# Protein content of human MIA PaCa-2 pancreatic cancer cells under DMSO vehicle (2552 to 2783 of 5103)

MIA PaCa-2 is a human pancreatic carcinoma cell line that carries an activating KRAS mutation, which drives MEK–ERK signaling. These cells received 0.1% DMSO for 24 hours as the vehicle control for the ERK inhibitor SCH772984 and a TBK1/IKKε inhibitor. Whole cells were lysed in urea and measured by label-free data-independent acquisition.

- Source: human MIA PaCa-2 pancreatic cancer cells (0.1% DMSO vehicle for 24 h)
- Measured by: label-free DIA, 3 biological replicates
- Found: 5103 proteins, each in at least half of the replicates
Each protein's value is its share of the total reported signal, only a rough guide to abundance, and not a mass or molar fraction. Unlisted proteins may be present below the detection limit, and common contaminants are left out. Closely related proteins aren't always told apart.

gene	protein_name	abundance (ppm)
QTRT2	Queuine tRNA-ribosyltransferase accessory subunit 2	41
MYCBP	c-Myc-binding protein	41
DHX8	ATP-dependent RNA helicase DHX8	41
AUH	Methylglutaconyl-CoA hydratase, mitochondrial	41
EIF2B1	Translation initiation factor eIF2B subunit alpha	41
ATF7IP	Activating transcription factor 7-interacting protein 1	41
ECT2	Protein ECT2	41
BAZ1A	Bromodomain adjacent to zinc finger domain protein 1A	41
ERGIC3	Endoplasmic reticulum-Golgi intermediate compartment protein 3	41
NELFCD	Negative elongation factor C/D	41
GATAD2B	Transcriptional repressor p66-beta	41
CRIP2	Cysteine-rich protein 2	41
SRFBP1	Serum response factor-binding protein 1	41
PFDN4	Prefoldin subunit 4	41
ACSL1	Long-chain-fatty-acid--CoA ligase 1	41
TDRKH	Tudor and KH domain-containing protein	41
MRPS35	Small ribosomal subunit protein mS35	41
NUFIP2	FMR1-interacting protein NUFIP2	41
TIMM23	Mitochondrial import inner membrane translocase subunit Tim23	41
NXT1	NTF2-related export protein 1	41
CNOT1	CCR4-NOT transcription complex subunit 1	41
CDKAL1	Threonylcarbamoyladenosine tRNA methylthiotransferase	40
KIF22	Kinesin-like protein KIF22	40
ME1	NADP-dependent malic enzyme	40
GMDS	GDP-mannose 4,6 dehydratase	40
MRPL34	Large ribosomal subunit protein bL34m	40
CTH	Cystathionine gamma-lyase	40
DAXX	Death domain-associated protein 6	40
CREB1	Cyclic AMP-responsive element-binding protein 1	40
UTP20	Small subunit processome component 20 homolog	40
UBE4A	Ubiquitin conjugation factor E4 A	40
DCTN3	Dynactin subunit 3	40
UBFD1	Ubiquitin domain-containing protein UBFD1	40
DHRS7	Dehydrogenase/reductase SDR family member 7	40
GPN1	GPN-loop GTPase 1	40
SUZ12	Polycomb protein SUZ12	40
CDCA8	Borealin	40
KDSR	3-ketodihydrosphingosine reductase	40
AFDN	Afadin	40
CZIB	CXXC motif containing zinc binding protein	40
RAB23	Ras-related protein Rab-23	40
POLD1	DNA polymerase delta catalytic subunit	40
RBM4	RNA-binding protein 4	40
GRN	Progranulin	40
ACSL4	Long-chain-fatty-acid--CoA ligase 4	40
YRDC	Threonylcarbamoyl-AMP synthase	40
SHMT1	Serine hydroxymethyltransferase, cytosolic	40
TOMM7	Mitochondrial import receptor subunit TOM7 homolog	40
MRPS26	Small ribosomal subunit protein mS26	40
ACSS1	Acetyl-coenzyme A synthetase 2-like, mitochondrial	40
DMAC1	Distal membrane-arm assembly complex protein 1	40
GSTT2/GSTT2B	Glutathione S-transferase theta-2	40
ACAA1	3-ketoacyl-CoA thiolase, peroxisomal	40
ARHGEF1	Rho guanine nucleotide exchange factor 1	40
PAPOLA	Poly(A) polymerase alpha	40
UGDH	UDP-glucose 6-dehydrogenase	39
BCL7C	B-cell CLL/lymphoma 7 protein family member C	39
GTF2B	Transcription initiation factor IIB	39
BRD2	Bromodomain-containing protein 2	39
NDUFS6	NADH dehydrogenase [ubiquinone] iron-sulfur protein 6, mitochondrial	39
ACBD3	Golgi resident protein GCP60	39
TMEM205	Transmembrane protein 205	39
LAMTOR4	Ragulator complex protein LAMTOR4	39
ATG4B	Cysteine protease ATG4B	39
CPSF4	Cleavage and polyadenylation specificity factor subunit 4	39
DHRS7B	Dehydrogenase/reductase SDR family member 7B	39
PEA15	Astrocytic phosphoprotein PEA-15	39
SMPD4	Sphingomyelin phosphodiesterase 4	39
PRPSAP1	Phosphoribosyl pyrophosphate synthase-associated protein 1	39
SCML2	Sex comb on midleg-like protein 2	39
NUF2	Kinetochore protein Nuf2	39
ZCCHC8	Zinc finger CCHC domain-containing protein 8	39
SPTLC2	Serine palmitoyltransferase 2	39
ZC3H13	Zinc finger CCCH domain-containing protein 13	39
ANXA13	Annexin A13	39
SCAF11	Protein SCAF11	39
RFC5	Replication factor C subunit 5	39
CCN1	CCN family member 1	39
COASY	Bifunctional coenzyme A synthase	39
POLD2	DNA polymerase delta subunit 2	39
P3H3	Prolyl 3-hydroxylase 3	39
AUP1	Lipid droplet-regulating VLDL assembly factor AUP1	39
STX12	Syntaxin-12	39
DDI2	Protein DDI1 homolog 2	39
ZFYVE16	Zinc finger FYVE domain-containing protein 16	39
TTN	Titin	39
ZNF598	E3 ubiquitin-protein ligase ZNF598	39
GMPPA	Mannose-1-phosphate guanylyltransferase regulatory subunit alpha	39
MGME1	Mitochondrial genome maintenance exonuclease 1	39
CBX5	Chromobox protein homolog 5	39
DHX36	ATP-dependent DNA/RNA helicase DHX36	38
ZNF217	Zinc finger protein 217	38
GOLGA2	Golgin subfamily A member 2	38
DDX55	ATP-dependent RNA helicase DDX55	38
ZNF280C	Zinc finger protein 280C	38
POLR2K	DNA-directed RNA polymerases I, II, and III subunit RPABC4	38
RFT1	Man(5)GlcNAc(2)-PP-dolichol translocation protein RFT1	38
VRK1	Serine/threonine-protein kinase VRK1	38
UBE2G2	Ubiquitin-conjugating enzyme E2 G2	38
POLA2	DNA polymerase alpha subunit B	38
VMP1	Vacuole membrane protein 1	38
ATG3	Ubiquitin-like-conjugating enzyme ATG3	38
RBM5	RNA-binding protein 5	38
PGM3	Phosphoacetylglucosamine mutase	38
SNTB2	Beta-2-syntrophin	38
ENY2	Transcription and mRNA export factor ENY2	38
CIT	Citron Rho-interacting kinase	38
EHD4	EH domain-containing protein 4	38
PPIAL4C	Peptidyl-prolyl cis-trans isomerase A-like 4C	38
DDRGK1	DDRGK domain-containing protein 1	38
XPO6	Exportin-6	38
MYADM	Myeloid-associated differentiation marker	38
RIOX2	Ribosomal oxygenase 2	38
NOL8	Nucleolar protein 8	38
RPRD1B	Regulation of nuclear pre-mRNA domain-containing protein 1B	38
DNAJC3	DnaJ homolog subfamily C member 3	38
FDX1	Adrenodoxin, mitochondrial	38
ANAPC7	Anaphase-promoting complex subunit 7	38
SELENOF	Selenoprotein F	38
THNSL1	Threonine synthase-like 1	38
STK24	Serine/threonine-protein kinase 24	38
PDXK	Pyridoxal kinase	38
TRIP11	Thyroid receptor-interacting protein 11	38
GOSR1	Golgi SNAP receptor complex member 1	38
TM9SF1	Transmembrane 9 superfamily member 1	38
INTS10	Integrator complex subunit 10	37
VAMP7	Vesicle-associated membrane protein 7	37
COPG2	Coatomer subunit gamma-2	37
DPM3	Dolichol-phosphate mannosyltransferase subunit 3	37
HEATR3	HEAT repeat-containing protein 3	37
ERRFI1	ERBB receptor feedback inhibitor 1	37
TFIP11	Tuftelin-interacting protein 11	37
C12orf57	Protein C10	37
SLC20A1	Sodium-dependent phosphate transporter 1	37
ARF5	ADP-ribosylation factor 5	37
CCDC124	Coiled-coil domain-containing protein 124	37
PPP1R10	Serine/threonine-protein phosphatase 1 regulatory subunit 10	37
PPP2R5C	Serine/threonine-protein phosphatase 2A 56 kDa regulatory subunit gamma isoform	37
PUM1	Pumilio homolog 1	37
SRA1	Steroid receptor RNA activator 1	37
PACSIN2	Protein kinase C and casein kinase substrate in neurons protein 2	37
ZC3HC1	Zinc finger C3HC-type protein 1	37
RNF114	E3 ubiquitin-protein ligase RNF114	37
CHAF1B	Chromatin assembly factor 1 subunit B	37
MTPAP	Poly(A) RNA polymerase, mitochondrial	37
NR2F1	COUP transcription factor 1	37
SCARB2	Lysosome membrane protein 2	37
CWC15	Spliceosome-associated protein CWC15 homolog	37
SLU7	Pre-mRNA-splicing factor SLU7	37
ATP6V1C1	V-type proton ATPase subunit C 1	37
UTP25	U3 small nucleolar RNA-associated protein 25 homolog	37
NDC1	Nucleoporin NDC1	37
SIN3A	Paired amphipathic helix protein Sin3a	37
CHURC1	Protein Churchill	37
CIAO1	Probable cytosolic iron-sulfur protein assembly protein CIAO1	37
CHMP4A	Charged multivesicular body protein 4a	37
ECI2	Enoyl-CoA delta isomerase 2	37
APOOL	MICOS complex subunit MIC27	37
NDUFAF7	Protein arginine methyltransferase NDUFAF7, mitochondrial	37
ACOX1	Peroxisomal acyl-coenzyme A oxidase 1	37
ATP6V1E1	V-type proton ATPase subunit E 1	37
ASPH	Aspartyl/asparaginyl beta-hydroxylase	37
CRELD2	Protein disulfide isomerase CRELD2	37
CARD19	Caspase recruitment domain-containing protein 19	37
AKAP8	A-kinase anchor protein 8	37
TMEM165	Putative divalent cation/proton antiporter TMEM165	36
BACC1	BPTF-associated chromatin complex component 1	36
LNPK	Endoplasmic reticulum junction formation protein lunapark	36
TIGAR	Fructose-2,6-bisphosphatase TIGAR	36
THEM6	Protein THEM6	36
ZW10	Centromere/kinetochore protein zw10 homolog	36
ARFGAP1	ADP-ribosylation factor GTPase-activating protein 1	36
DPP3	Dipeptidyl peptidase 3	36
ACO1	Cytoplasmic aconitate hydratase	36
DCAF1	DDB1- and CUL4-associated factor 1	36
ITPR2	Inositol 1,4,5-trisphosphate-gated calcium channel ITPR2	36
MTIF2	Translation initiation factor IF-2, mitochondrial	36
PLCB3	1-phosphatidylinositol 4,5-bisphosphate phosphodiesterase beta-3	36
CMC2	COX assembly mitochondrial protein 2 homolog	36
STX16	Syntaxin-16	36
RHOG	Rho-related GTP-binding protein RhoG	36
PDCL3	Phosducin-like protein 3	36
URB1	Nucleolar pre-ribosomal-associated protein 1	36
GOLPH3	Golgi phosphoprotein 3	36
DNPH1	5-hydroxymethyl-dUMP N-hydrolase	36
KIFC1	Kinesin-like protein KIFC1	36
ENOPH1	Enolase-phosphatase E1	36
KDM3B	Lysine-specific demethylase 3B	36
TBP	TATA-box-binding protein	36
ELP4	Elongator complex protein 4	36
PIP4K2C	Phosphatidylinositol 5-phosphate 4-kinase type-2 gamma	36
KAT7	Histone acetyltransferase KAT7	36
ADPGK	ADP-dependent glucokinase	36
GNL3L	Guanine nucleotide-binding protein-like 3-like protein	36
STX6	Syntaxin-6	36
PAM16	Mitochondrial import inner membrane translocase subunit TIM16	36
MAN2A1	Alpha-mannosidase 2	35
PCID2	PCI domain-containing protein 2	35
COPS5	COP9 signalosome complex subunit 5	35
CUL2	Cullin-2	35
DDX28	Probable ATP-dependent RNA helicase DDX28	35
MRPL35	Large ribosomal subunit protein bL35m	35
DDX20	Probable ATP-dependent RNA helicase DDX20	35
TFCP2	Alpha-globin transcription factor CP2	35
UFC1	Ubiquitin-fold modifier-conjugating enzyme 1	35
WASHC2A	WASH complex subunit 2A	35
EIF4EBP1	Eukaryotic translation initiation factor 4E-binding protein 1	35
APPL1	DCC-interacting protein 13-alpha	35
FXN	Frataxin, mitochondrial	35
GSTZ1	Maleylacetoacetate isomerase	35
SNX6	Sorting nexin-6	35
TSNAX	Translin-associated protein X	35
SFXN4	Sideroflexin-4	35
CDKN2AIPNL	CDKN2AIP N-terminal-like protein	35
LDLR	Low-density lipoprotein receptor	35
HKDC1	Hexokinase HKDC1	35
SARS2	Serine--tRNA ligase, mitochondrial	35
AGTRAP	Type-1 angiotensin II receptor-associated protein	35
PPP4R3B	Serine/threonine-protein phosphatase 4 regulatory subunit 3B	35
RPE	Ribulose-phosphate 3-epimerase	35
CAP2	Adenylyl cyclase-associated protein 2	35
HSPA13	Heat shock 70 kDa protein 13	35
ITGA6	Integrin alpha-6	35
RPAP3	RNA polymerase II-associated protein 3	35
ING3	Inhibitor of growth protein 3	35
TEX264	Testis-expressed protein 264	35
SCYL2	SCY1-like protein 2	35
COA3	Cytochrome c oxidase assembly factor 3 homolog, mitochondrial	35
UBQLN2	Ubiquilin-2	35
AKT1	RAC-alpha serine/threonine-protein kinase	35
KIF2C	Kinesin-like protein KIF2C	35
SH3GLB1	Endophilin-B1	35